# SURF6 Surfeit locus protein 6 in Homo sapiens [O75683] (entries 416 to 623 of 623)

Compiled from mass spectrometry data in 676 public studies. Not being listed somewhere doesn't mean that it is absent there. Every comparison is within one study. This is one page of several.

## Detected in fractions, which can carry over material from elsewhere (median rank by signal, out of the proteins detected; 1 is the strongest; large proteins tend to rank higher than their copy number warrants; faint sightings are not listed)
- HEK293T cells, microsomes — no. 770 of 6400 (1 study)
- MDA-MB-231 cells, nucleus — no. 660 of 4600 (1 study)
- HEK293 cells, nucleoplasm — no. 670 of 3400 (1 study)
- 16HBE14o- cells, microvesicles (Homo sapiens with Mycobacteroides abscessus) — no. 790 of 4500 (1 study)
- HL-60 cells, nucleus — no. 540 of 1900 (1 study)
- fibroblasts, nucleus — no. 1000 of 6600 (1 study)
- U2OS cells, nucleus — no. 700 of 3100 (1 study)
- U2OS cells, chromatin — no. 830 of 3600 (2 studies, 430 to 1200)
- HEK293 cells, Sarkosyl-soluble fraction — no. 810 of 3300 (1 study)
- fibroblasts, nucleus (Homo sapiens with Murine respirovirus) — no. 1200 of 6600 (1 study)
- 16HBE14o- cells, microvesicles — no. 890 of 3800 (1 study)
- HEK293 cells, chromatin — no. 980 of 4500 (1 study)
- HCT116 cells, nucleus — no. 760 of 2700 (1 study)
- IMR-90 cells, insoluble fraction — no. 1900 of 7300 (1 study)
- engineered vascular tissue, ECM-enriched extract (guanidine) — no. 2200 of 7800 (1 study)

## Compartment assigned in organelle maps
- nucleus — U2OS cells, NCI-H1568 cells, NCI-H1975 cells, NCI-H2009 cells, NCI-H727 cells, Flp-In 293 cells, iNeurons, CFBE41o- cells
- nucleus, including nucleolus — HCC827 cells, MCF7 cells, NCI-H322 cells, U251 cells

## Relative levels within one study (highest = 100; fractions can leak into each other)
- upper aerodigestive tract cancer cell lines 100, pleura cancer cell lines 81, esophagus cancer cell lines 78, large intestine cancer cell lines 77, down to biliary tract cancer cell lines 37
- PLB-985 cells 100, UT-7 cells 90, SIG-M5 cells 87, KG-1 cells 80, down to SET-2 cells 27
- A375 cells 100, G-361 cells 98, SK-MEL-3 cells 60, SH-4 cells 48, down to RPMI-7951 cells 33
- KYSE-270 cells 100, SU.86.86 cells 48, TT cells 16, COR-L24 cells 12
- induced pluripotent stem cells 100, iPSC-derived endothelial cells 23, HUVEC 14
- skull 100, vertebra 70, pelvis 44
- HuH-6 cells 100, HepG2 cells 74, SNU-182 cells 70, HuH-1 cells 68, down to SNU-387 cells 12
- K562 cells 100, SK-MEL-2 cells 76, Jurkat cells 73, BLM cells 65, down to A431 cells 41
- AsPC-1 cells 100, SW1990 cells 80, HPAC cells 67, MIA PaCa-2 cells 57, down to Panc 10.05 cells 30
- PH5CM-LTb1 cells 100, PH5CH-LTm cells 100, Huh-6 cells 94, HepG2 cells 70, down to SNU-387 cells 11
- GIN8 cells 100, GIN28 cells 89, astrocytes 69, GIN31 cells 42
- fractions of HEK293T cells: microsomes 100, whole 30, REEP5-positive ER membrane vesicles 29
- fractions of HEK293T cells: microsomes 100, SEC61b-positive ER membrane vesicles 36, whole 36

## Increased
- human 1BR3-hTERT immortalized fibroblasts; 6 Gy irradiation (48 h) vs untreated, in PBRM1 knockout cells: 1.8x (n=2)
- human A375 melanoma cells; gemcitabine (20 nM, 24 h) vs untreated: 1.9x (n=3)
- human A375 melanoma cells; CR-1-31-B (10 nM, 36 h) vs DMSO: 1.6x (n=4)
- BRAF-inhibitor-resistant human A375R melanoma cells selected with PLX4032; CR-1-31-B (10 nM, 36 h) vs DMSO: 1.9x (n=4)
- human A549-ACE2 cells; SARS-CoV-2 infection (24 h) vs uninfected: 1.3x (n=2)
- primary human brain astrocytes cultured from healthy cortical tissue; HIV-1 and SARS-CoV-2 co-infection vs mock: 1.4x (n=3)
- primary B cells isolated from human peripheral blood and cultured; EBV infection (2 days) vs uninfected: 1.3x (n=3)
- human Calu-3 lung adenocarcinoma cells; alpha variant SARS-CoV-2 (7 days) vs not infected: 1.4x (n=3)
- human HMC3 microglial cells; narciclasine (24 h) vs DMSO: 2.1x (n=3)
- human HMC3 microglial cells; Torin2 (24 h) vs DMSO: 1.6x (n=3)
- human HT-29 colorectal adenocarcinoma cells; 50 µM mitragynine (24 h) vs DMSO vehicle: 2x (n=5)
- polysomes isolated from human Huh7 cells; poliovirus (3 h) vs mock: 2.2x (n=3)
- proliferative early-passage human IMR90 lung fibroblasts; Inflachromene (5 days) vs untreated: 1.6x (n=3)
- human induced pluripotent stem cells 201B7 vs human dermal fibroblasts HDF1388 in culture; iPSC 201B7 vs parental dermal fibroblasts: 1.6x (n=3)
- human induced pluripotent stem cells differentiated into keratinocytes in culture; passage 0 vs day 17 of differentiation: 1.7x (n=5)
- human NGN3-inducible iPSC-derived neurons (NGN3m line) differentiated in culture; day 5 vs day 3 of doxycycline-induced NGN3 differentiation: 1.6x (n=3)
- human Ff-I01 iPSCs differentiated into hepatocyte-like cells in 2D culture; day 13 of differentiation vs day 0 iPSCs: 1.4x (n=3)
- human Ff-I01 iPSCs differentiated into hepatocyte-like cells in 2D culture; day 17 of differentiation vs day 0 iPSCs: 1.7x (n=2)
- human JMSU1 bladder cancer cells; erdafitinib-resistant vs parental: 1.6x (n=3)
- human MIA PaCa-2 pancreatic cancer cells; JPH203 vs untreated: 1.4x (n=3)
- primary human myotubes differentiated in culture from skeletal muscle myoblasts in serum-free medium; IGF1 supplementation vs none, day 3 of differentiation: 19x (n=4)
- human NB1 neuroblastoma cells; ALKAL2 with lorlatinib vs ALKAL2 alone, 24 h: 1.6x (n=2)
- human OMM2.5 uveal melanoma cells expressing Cas9 with a doxycycline-inducible CDS2 sgRNA; doxycycline-induced CDS2 knockout vs DMSO vehicle: 1.4x (n=3)
- human induced pluripotent stem cell-derived retinal pigment epithelium monolayers; 48 h after enzymatic dissociation vs undissociated monolayer: 1.4x (n=3)
- chromatin fraction of human U2OS cells; H2O2 (60 min) vs untreated: 1.8x (n=4)
- uterine fibroid tissue from women undergoing surgery vs uterine myometrium tissue from women undergoing surgery for uterine fibroids; fibroid vs myometrium: 1.3x (n=39)

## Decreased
- human 22Rv1 prostate cancer cells vs human RWPE-1 benign prostate epithelial cells; 22Rv1 prostate cancer cells vs benign RWPE-1 cells, both in MEM: 2x (n=3)
- human A1847 ovarian cancer cells; dBET6-resistant vs parental: 2.3x (n=4)
- human A1847 ovarian cancer cells; thalidomide-degrader-resistant vs parental: 2.3x (n=4)
- human ASC/TERT1 adipose-derived mesenchymal stem cells carrying an empty vector; osteogenic induction for 14 days vs growth medium (day 0), mock control cells: 2.1x (n=3)
- human ASC/TERT1 adipose-derived mesenchymal stem cells carrying a control shRNA vector; osteogenic induction for 14 days vs growth medium (day 0), control shRNA cells: 1.5x (n=3)
- human cerebral organoids derived from stem cells; day 25 vs day 0 of differentiation: 1.4x (n=4)
- human cerebral organoids derived from stem cells; day 43 vs day 0 of differentiation: 2x (n=4)
- human cerebral organoids derived from stem cells; day 70 vs day 0 of differentiation: 2.3x (n=4)
- human cerebral organoids derived from stem cells; day 120 vs day 0 of differentiation: 2.2x (n=4)
- 10-week cortical organoids differentiated from human induced pluripotent stem cells vs human induced pluripotent stem cells (UCLiOO017-A-1 line); cortical organoids (IDMA medium) vs undifferentiated iPSCs: quantified only in iPSC (n=3)
- embryoid bodies differentiated from human hi12 iPSCs vs human hi12 induced pluripotent stem cells; embryoid bodies vs iPSCs: 1.3x (n=3)
- embryoid bodies differentiated from human HS980 embryonic stem cells vs human HS980 embryonic stem cells; embryoid body differentiation vs undifferentiated stem cells: 1.3x (n=3)
- pan-cytokeratin-positive keratinocytes laser-microdissected from FFPE skin biopsies of people; toxic epidermal necrolysis vs healthy skin: 1.5x (n=5)
- human EW-7 Ewing sarcoma cells with doxycycline-inducible EWSR1-FLI1 shRNA; doxycycline-induced EWSR1-FLI1 knockdown vs untreated: 1.7x (n=3)
- human HEK293T cells; chronic heat stress 39 °C for 4 days vs 37 °C, Hsp90α knockout: 2.3x (n=3)
- human HEK293T cells; chronic heat stress 39 °C for 4 days vs 37 °C, Hsp90β knockout: 1.7x (n=3)
- CD34-positive hematopoietic stem cells from mobilized peripheral blood of healthy donors, expanded in vitro; 14 days on 2D polystyrene vs day 0: 1.8x (n=4)
- human HFFF-TERT telomerase-immortalised foreskin fibroblasts; MVA infection (12 h) vs mock-infected: 1.6x (n=2)
- human HFFF-TERT telomerase-immortalised foreskin fibroblasts; MVA infection (18 h) vs mock-infected: 1.9x (n=2)
- immortalized human gingival keratinocyte HGEK-16 cells; HK83 Δtle5 Δglh vs wild-type HK83, both with A. actinomycetemcomitans JP2: 9x (n=6)
- human Huh7 hepatoma cells; SARS-CoV infection (24 h) vs mock: 1.4x (n=3)
- human Huh7 hepatoma cells; SARS-CoV infection (48 h) vs mock: 1.6x (n=3)
- human imBMEP-A immortalized bone marrow erythroid progenitor cells; day 7 vs day 0 of differentiation: 2.1x (n=8)
- induced hepatocytes differentiated from human iPSCs in culture vs human induced pluripotent stem cells; induced hepatocytes vs iPSCs, both control: 3.2x (n=5)
- H9 human embryonic stem cells differentiating into induced neurons by NGN2 induction; day 1 vs day 0 of neuronal differentiation: 1.4x (n=2)
- H9 human embryonic stem cells differentiating into induced neurons by NGN2 induction; day 2 vs day 0 of neuronal differentiation: 2x (n=2)
- H9 human embryonic stem cells differentiating into induced neurons by NGN2 induction; day 4 vs day 0 of neuronal differentiation: 1.7x (n=2)
- H9 human embryonic stem cells differentiating into induced neurons by NGN2 induction; day 6 vs day 0 of neuronal differentiation: 2.1x (n=2); this study has 3 more such comparisons
- human iPSC-derived cells carrying doxycycline-inducible NGN2, cultured feeder-free; day 7 of neuronal induction vs undifferentiated iPSCs: 2.8x (n=3)
- human iPSC-derived cells carrying doxycycline-inducible NGN2, cultured feeder-free; day 14 of neuronal induction vs undifferentiated iPSCs: 4.5x (n=3)
- human iPSC-derived cardiomyocytes; day 60 vs day 5 of maturation, wild type: quantified only in WT day 5 (n=3)
- human iPSC-derived endothelial cells vs human induced pluripotent stem cells; iPSC-derived endothelial cells (day 21) vs undifferentiated iPSCs: 3.3x (n=3)
- human induced pluripotent stem cells differentiated into keratinocytes in culture; day 17 of differentiation vs day 0: 2.2x (n=5)
- human NGN3-inducible iPSC-derived neurons (NGN3m line) differentiated in culture; day 1 vs day 0 of doxycycline-induced NGN3 differentiation: 2.4x (n=3)
- human NGN3-inducible iPSC-derived neurons (NGN3m line) differentiated in culture; day 3 vs day 0 of doxycycline-induced NGN3 differentiation: 2.6x (n=3)
- lysosomes isolated by Lyso-IP from human K562 CRISPRi cells (total lysosomal extract); MYLIP knockdown vs non-targeting control: 1.5x (n=3)
- lysosomes isolated by Lyso-IP from human K562 CRISPRi cells (total lysosomal extract); ATP6V1E1 knockdown vs non-targeting control: 2.2x (n=3)
- human LNCaP cells grown in charcoal-stripped serum medium; 10 nM R1881 vs ethanol vehicle: 1.7x (n=3)
- human LUHMES cells differentiated towards neurons in culture; day 15 of differentiation vs day 0, wild type: 2.2x (n=3)
- human MCF7 breast cancer cells; long-term estrogen-deprived (LTED) cells in their own estrogen-free medium vs parental cells in normal medium: 2.1x (n=3)
- human MDA-MB-231 breast cancer cells; palbociclib (7 days) vs DMSO, in serum-containing medium: 1.9x (n=2)
- human MDA-MB-231 breast cancer cells; palbociclib (7 days) vs DMSO, serum-free medium for the last 24 h: 1.4x (n=3)
- human PaTu-8902 pancreatic cancer cells; 500 nM brequinar (24 h) vs DMSO: 1.5x (n=3)
- human PaTu-8902 pancreatic cancer cells; 5 uM brequinar (24 h) vs DMSO: 3.8x (n=3)
- human PaTu-8902 pancreatic cancer cells; 500 nM brequinar (7 days) vs DMSO: 2.9x (n=3)
- human PaTu-8902 pancreatic cancer cells; 5 uM brequinar (7 days) vs DMSO: 6.3x (n=3)
- human PaTu-8988T pancreatic cancer cells; 5 uM brequinar (24 h) vs DMSO: 3.5x (n=3)
- human PC3 prostate cancer cells vs human RWPE-1 benign prostate epithelial cells; PC3 prostate cancer cells vs benign RWPE-1 cells, both in MEM: 2.6x (n=3)
- human ReNcell neural stem cells differentiated into neurons; day 8 vs day 0 of neuronal induction, 2D culture: 1.9x (n=2)
- human ReNcell neural stem cells differentiated into neurons; day 18 vs day 0 of neuronal induction, 2D culture: 2x (n=2)
- human ReNcell neural stem cells differentiated into neurons; day 3 vs day 0 of neuronal induction, 3D culture: 1.7x (n=2)
- human ReNcell neural stem cells differentiated into neurons; day 8 vs day 0 of neuronal induction, 3D culture: 2x (n=2)
- human ReNcell neural stem cells differentiated into neurons; day 18 vs day 0 of neuronal induction, 3D culture: 3x (n=2)
- human RPE1 cells arrested in G1 with palbociclib; palbociclib alone (enlarged) vs palbociclib plus Torin1 for 6 days: 1.4x (n=3)
- DNA-cross-linked proteins purified (PxP) from human RPE1 cells; 6 h recovery vs no recovery after 1.75 mM formaldehyde, wild type: 2.8x (n=3)
- human SEM B-cell acute lymphoblastic leukemia cells carrying an auxin-inducible degron on CTCF; CTCF degradation by IAA (48 h) vs untreated: 1.3x (n=3)
- human SH-SY5Y neuroblastoma cells; retinoic acid in 10% FBS for 6 days vs undifferentiated: 1.6x (n=3)
- human SH-SY5Y neuroblastoma cells; retinoic acid in 3% FBS for 6 days vs undifferentiated: 1.5x (n=3)
- human SH-SY5Y neuroblastoma cells; retinoic acid then retinoic acid plus TPA in 3% FBS for 6 days vs undifferentiated: 1.6x (n=3)
- human SW1222 colorectal cancer cells; hypoxia vs normoxia, both at pH 6.4: 1.6x (n=3)
- human SW1222 colorectal cancer cells; acidic pH 6.4 vs pH 7.4, both in hypoxia: 1.5x (n=3)
- human SW620 colorectal adenocarcinoma cells expressing HLA-A*03:01; chemotherapy vs DMSO: 1.5x (n=3)
- PMA-differentiated human THP-1 macrophages; MVA infection (12 h) vs mock-infected (12 h): 1.3x (n=2)
- PMA-differentiated human THP-1 macrophages; MVA infection with cytosine arabinoside (12 h) vs mock-infected (12 h): 1.3x (n=2)
- PMA-differentiated human THP-1 macrophages; heat-inactivated MVA (12 h) vs mock-infected (12 h): 1.4x (n=2)
- PMA-differentiated human THP-1 macrophages vs human THP-1 cells; PMA-differentiated M0 macrophages vs undifferentiated THP-1 monocytes: 1.7x (n=3)
- human naive pluripotent stem cells differentiated in 2D culture toward trophectoderm; 2% DMSO vs N2B27 medium without DMSO: 1.6x
- human U1 promonocytic cells latently infected with HIV-1; DON vs untreated: 2.1x (n=3)
- human U1 promonocytic cells latently infected with HIV-1; DON plus prostratin vs untreated: 2x (n=3)
- human U251 glioblastoma cells under continuous temozolomide treatment; temozolomide for 6 days vs untreated: 2.2x (n=5)
- human U251 glioblastoma cells under continuous temozolomide treatment; temozolomide for 10 days vs untreated: 1.8x (n=5)
- human U937 promonocytic cells; DON vs untreated: 2.2x (n=3)
- human U937 promonocytic cells; DON plus prostratin vs untreated: 2.2x (n=3)
- human VCaP prostate cancer cells after 2 days in hormone-deprived medium; 1 nM R1881 for 28 h vs DMSO: 1.6x (n=3)

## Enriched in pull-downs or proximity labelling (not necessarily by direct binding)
- GFP pull-downs from chromatin-enriched fractions of human cells; GFP-ELOF1 pull-down vs GFP alone, untreated: 6.7x (n=4)
- GFP pull-downs from chromatin-enriched fractions of human cells; GFP-ELOF1 pull-down vs GFP alone, after UV: 11x (n=4)
- GFP pull-downs from chromatin-enriched fractions of human cells; mutant GFP-ELOF1 pull-down vs GFP alone, untreated: 12x (n=4)
- GFP pull-downs from chromatin-enriched fractions of human cells; mutant GFP-ELOF1 pull-down vs GFP alone, after UV: 17x (n=4)
- anti-GFP pull-downs from human cultured cells; GFP-TAF2-IDR pull-down vs control pull-down: 3.3x (n=4)
- streptavidin pull-downs of biotinylated proteins from fixed human cultured cells; 45S rRNA FISH+ labeling vs control: quantified only in 45S rRNA FISH+ (n=3)
- streptavidin pull-downs from human cultured cells expressing BirA*-Flag fusions; PHB2-BirA*-Flag pull-down vs BirA*-Flag alone: 10x (n=3)
- anti-FLAG pull-downs from human DU145 cells; SpCas9-Flag pull-down vs negative control pull-down: quantified only in SpCas9-Flag (n=3)
- BioID streptavidin pull-downs of BirA*-ARGLU1 from human Flp-In T-REx 293 cells vs streptavidin pull-downs of BirA* control from human Flp-In T-REx 293 cells; BirA*-ARGLU1 pull-down vs BirA* alone, both vehicle-treated: quantified only in ARGLU1 vehicle (n=2)
- streptavidin pull-downs of BioID-labelled proteins from human Flp-In T-REx 293 cells; UXT BioID vs EGFP BioID, with FBS: 2.8x (n=3)
- streptavidin pull-downs of BioID-labelled proteins from human Flp-In T-REx 293 cells; UXT BioID vs EGFP BioID, starvation: 3.4x (n=3)
- anti-DDX5 immunoprecipitates from human HCT116 cells; DDX5 IP vs IgG IP, SINV-infected: quantified only in SINV DDX5 (n=3)
- anti-IGF2BP3 or control IgG immunoprecipitates from human HCT116 cells; anti-IGF2BP3 pull-down vs control IgG, DMSO vehicle: 19x (n=3)
- anti-IGF2BP3 or control IgG immunoprecipitates from human HCT116 cells; anti-IGF2BP3 pull-down with RNase wash vs control IgG, DMSO vehicle: 27x (n=3)
- StrepTactin pull-downs from human HEK293 Flp-In T-REx cells; G73,74A FUBI-eS30-StHA pull-down vs HASt-GFP pull-down: quantified only in G73,74A mutant (n=3)
- StrepTactin pull-downs from human HEK293 Flp-In T-REx cells; G74V FUBI-eS30-StHA pull-down vs HASt-GFP pull-down: quantified only in G74V mutant (n=3)
- streptavidin pull-downs of biotinylated proteins from human HEK293 Flp-In T-REx cells expressing Myc-UltraID constructs; full-length RNPS1-UltraID vs NLS-UltraID control: 3x (n=4)
- pull-downs with recombinant AMP-Rlig1 from lysates of human HEK293 Rlig1-knockout cells vs pull-downs with beads alone from lysates of human HEK293 Rlig1-knockout cells; AMP-Rlig1 pull-down vs bead control, unstressed cells: 10x (n=3)
- pull-downs with recombinant K57A-Rlig1 from lysates of human HEK293 Rlig1-knockout cells vs pull-downs with beads alone from lysates of human HEK293 Rlig1-knockout cells; K57A-Rlig1 pull-down vs bead control, unstressed cells: 6.8x (n=3)
- pull-downs with recombinant AMP-Rlig1 from lysates of human HEK293 Rlig1-knockout cells vs pull-downs with beads alone from lysates of human HEK293 Rlig1-knockout cells; AMP-Rlig1 pull-down vs bead control, menadione-treated cells: 50x (n=3)
- pull-downs with recombinant K57A-Rlig1 from lysates of human HEK293 Rlig1-knockout cells vs pull-downs with beads alone from lysates of human HEK293 Rlig1-knockout cells; K57A-Rlig1 pull-down vs bead control, menadione-treated cells: 35x (n=3)
- streptavidin pull-downs of biotinylated proteins from human Flp-In T-REx 293 cells expressing TurboID fusions; TurboID-TMEM192 vs cytosolic TurboID-NES, both after starvation and replenishment: 2.6x (n=3)
- human HEK293T cells, nucleus proximity-labeling samples; BmTyr with Cu labeling vs untransfected: quantified only in BmTyr Cu (n=3)
- human 293T cells; organic solvent extraction followed by Ti4+-IMAC capture vs total cell lysate: 110x (n=3)
- human 293T cells; organic solvent extraction of cross-linked nucleic acid-protein complexes vs total cell lysate: 22x (n=3)
- anti-FLAG pull-downs from human HEK293T cells; 3xFLAG-RRP1B pull-down vs empty FLAG vector, with non-targeting siRNA: quantified only in RRP1B siCTRL (n=3)
- streptavidin pull-downs of APEX2-biotinylated proteins from human HEK293T cells; lysosomal APEX2 (LAMP1) vs cytosolic APEX2 (NES): 6.4x (n=3)
- anti-FLAG pull-downs from human HEK293T cells transfected with N-terminal Strep-Flag-tagged constructs; CEP70 CC1-2 fragment pull-down vs RAF1 control pull-down: quantified only in CEP70 CC1-2 (n=6)
- anti-FLAG pull-downs from human HEK293T cells; FLAG-SpCas9 wild type pull-down vs FLAG empty vector: quantified only in Cas9 WT (n=3)
- anti-FLAG pull-downs from human HEK293T cells; FLAG-SpCas9 EAAE mutant pull-down vs FLAG empty vector: quantified only in Cas9 EAAE (n=2)
- anti-dsRNA antibody pull-downs from RNase T1-treated human HEK293T cell lysate; K1 anti-dsRNA antibody pull-down vs control, after RNase T1 treatment: 6.2x (n=4)
- co-immunoprecipitations from nuclear fractions of human LNCaP-AR cells; anti-BAF155 pull-down vs rabbit IgG control: quantified only in BAF155 LNCaP-AR (n=2)
- His6-tagged bait pull-downs on m-IMAC columns from human MCF-7 cell lysate; His6-Max pull-down vs His6-GFP control pull-down: 3.8x (n=3, technical repeats)
- streptavidin pull-downs of biotinylated proteins from human MRC-5/hTERT lung fibroblasts expressing TurboID fusions; IRF9-TurboID vs TurboID-GFP, both with IFN-α2 for 20 min: quantified only in IRF9 20 min (n=3)
- anti-IgG, anti-CXXC1 and anti-SETD1 immunoprecipitations from human multiple myeloma cells; CXXC1 pull-down vs IgG control: quantified only in CXXC1 IP (n=4)

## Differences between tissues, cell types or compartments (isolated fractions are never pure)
- Homo sapiens CD4+ T cells; nucleus vs cytosol, resting cells: 2.4x higher (n=3)
- Homo sapiens cultured cells; nucleus vs cytoplasm in mock-infected cells: quantified only in mock nucleus (n=4)
- laser-microdissected epithelial cells from human fallopian tube lesions and high-grade serous carcinoma; FOXJ1-positive vs FOXJ1-negative epithelium: 2x lower (n=25)
- Homo sapiens; fibroblasts vs iPSCs: 1.6x lower (n=3)
- Homo sapiens HEK293F cells; nuclear fraction vs cytoplasmic fraction: quantified only in nucleus input (n=4)
- human HEK293T cells expressing cleavable epitope-tagged REEP5; microsomes vs cell lysate: 3x higher (n=3)
- human HEK293T cells expressing cleavable epitope-tagged SEC61b; microsomes vs cell lysate: 2.7x higher (n=3)
- Homo sapiens; hepatic stellate cells vs hepatocytes: 5.1x higher (n=3)
- Homo sapiens; HepG2 cells vs PH5CH hepatocytes: 1.6x higher (n=3)
- Homo sapiens; HUVECs vs iPSCs: 6.2x lower (n=3)
- extracellular vesicles from conditioned medium of human Jurkat cells; 100,000 g pellet vs 10,000 g pellet: quantified only in 100K pellet (n=3)
- Homo sapiens; RKO cells vs iPSCs: 1.5x higher (n=3)
- Homo sapiens; skull vs pelvis: 2.2x higher (n=15)

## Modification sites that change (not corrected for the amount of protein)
- K16 acetylation (O75683): human HAP1 cells; HDAC3 knockout with catalytically inactive HDAC3 vs wild type: 1.6x higher (n=3)
- K17 acetylation (O75683): human HAP1 cells; HDAC3 knockout with catalytically inactive HDAC3 vs wild type: 1.4x higher (n=3)
- K294 ubiquitination (GlyGly-Lys) (O75683): human A549-ACE2 cells; SARS-CoV-2 infection (24 h) vs mock: 1.5x higher (n=4)
- K73 acetylation (O75683): human HAP1 cells; MS-275 (3 µM, 24 h) vs untreated: 1.4x lower (n=3)
- K73 acetylation (O75683): human HAP1 cells; HDAC3 knockout with catalytically inactive HDAC3 vs wild type: 1.6x higher (n=3)
- K73 acetylation (O75683): human JJN3 multiple myeloma cells; KANSL2 knockout vs wild type: 1.6x higher (n=4)
- S138 phosphorylation (O75683): human 5637 bladder cancer cells; hypoxia and glucose deprivation vs normoxia and glucose-replete: 1.7x lower (n=3)
- S138 phosphorylation (O75683): human HMEC-1 microvascular endothelial cells; cardiac progenitor cell EVs (30 min) vs PBS: 2x higher (n=3)
- S138 phosphorylation (O75683): human OVCAR5 ovarian cancer cells; cisplatin for 24 h vs untreated, V5 control cells: 2.2x lower (n=4)
- S138 phosphorylation (O75683): human OVCAR5 ovarian cancer cells; cisplatin for 24 h vs untreated, V5-CT45 cells: 3.1x lower (n=4)
- S138 phosphorylation (O75683): human retinal pigment epithelial cells; USP7 inhibitor (2 h) vs untreated: 1.4x lower (n=3)
- S138 phosphorylation (O75683): human retinal pigment epithelial cells; USP7 inhibitor (4 h) vs untreated: 1.4x lower (n=2)
- S138 phosphorylation (O75683): human retinal pigment epithelial cells; okadaic acid vs untreated: 1.5x lower (n=3)
- S138 phosphorylation (O75683): human RPE1 epithelial cells; DYRK1B-SFB overexpression (doxycycline, 36 h) vs DYRK1B control line: 1.5x lower (n=2)
- S138 phosphorylation (O75683): human RPE-1 retinal pigment epithelial cells; DYRK1A(WT)-SFB overexpression vs parental: 2.1x lower (n=4)
- S138 phosphorylation (O75683): human RPE-1 retinal pigment epithelial cells; kinase-dead DYRK1A(K188R)-SFB vs wild-type DYRK1A-SFB overexpression: 2x higher (n=4)
- S138 phosphorylation (O75683): differentiated human SGBS adipocytes at day 12; 2 µM rosiglitazone vs solvent control: 1.9x lower (n=4)
- S138 phosphorylation (O75683): human SW837 colorectal cancer cells; MRTX1257 (72 h) vs DMSO: 1.5x lower (n=4)
- S206 phosphorylation (O75683): human OVCAR5 ovarian cancer cells; cisplatin for 24 h vs untreated, V5 control cells: 1.7x lower (n=4)
- S206 phosphorylation (O75683): human OVCAR5 ovarian cancer cells; cisplatin for 24 h vs untreated, V5-CT45 cells: 2.2x lower (n=4)
- S206 phosphorylation (O75683): human RPE-1 retinal pigment epithelial cells; kinase-dead DYRK1A(K188R)-SFB vs wild-type DYRK1A-SFB overexpression: 1.8x lower (n=4)
- S206 phosphorylation (O75683): human SW-480 colorectal adenocarcinoma cells; LB-100 (4 µM, 12 h) vs untreated: 1.8x higher (n=4)
- S74 phosphorylation (O75683): human pluripotent stem cells differentiating into cerebral organoids; 8 days vs 0 min of differentiation: 1.8x lower (n=4)
- S74 phosphorylation (O75683): human SW-480 colorectal adenocarcinoma cells; LB-100 (4 µM, 12 h) vs untreated: 4x higher (n=4)
- T229 phosphorylation (O75683): human A549 cells; HBSS starvation (1 h) vs fed DMEM: 2.1x lower (n=6)
- T229 phosphorylation (O75683): human BL-2 Burkitt lymphoma cells; 30 min anti-IgM stimulation vs unstimulated, both with DMSO solvent: 2.1x lower (n=2)
- T229 phosphorylation (O75683): human MIA PaCa-2 pancreatic cancer cells; MRTX1257 (24 h) vs DMSO: 2x lower (n=4)
- T229 phosphorylation (O75683): human pluripotent stem cells differentiating into cerebral organoids; 4 days vs 0 min of differentiation: 1.5x lower (n=4)
- T229 phosphorylation (O75683): human pluripotent stem cells differentiating into cerebral organoids; 8 days vs 0 min of differentiation: 1.6x lower (n=4)
- T229 phosphorylation (O75683): human SW-480 colorectal adenocarcinoma cells; LB-100 (4 µM, 12 h) vs untreated: 4.3x higher (n=4)